ZEAMMB73_Zm00001d037573 (USP family protein), Zea mays

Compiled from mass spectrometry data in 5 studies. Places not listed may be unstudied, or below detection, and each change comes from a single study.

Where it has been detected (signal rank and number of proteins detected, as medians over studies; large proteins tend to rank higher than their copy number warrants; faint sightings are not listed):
leaf (Zea mays with Bipolaris maydis): #300 of 680 (1 study)
root: #360 of 980 (2 studies, 75 to 650)
leaf: #450 of 1500 (1 study)
embryo: #720 of 1400 (1 study)

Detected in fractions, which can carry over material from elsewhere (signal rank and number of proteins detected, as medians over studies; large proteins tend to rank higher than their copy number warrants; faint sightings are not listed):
leaf, depleted of abundant proteins: #550 of 2100 (1 study)

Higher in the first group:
mature zygotic embryos of maize Tuxpeño VS-535 vs immature zygotic embryos of maize Tuxpeño VS-535; mature embryo vs immature embryo: 2.4x (n=3)
RuBisCO-depleted leaf extracts of maize inbred B73; drought (10 days) vs well-watered, in inbred B73: 2.7x (n=3)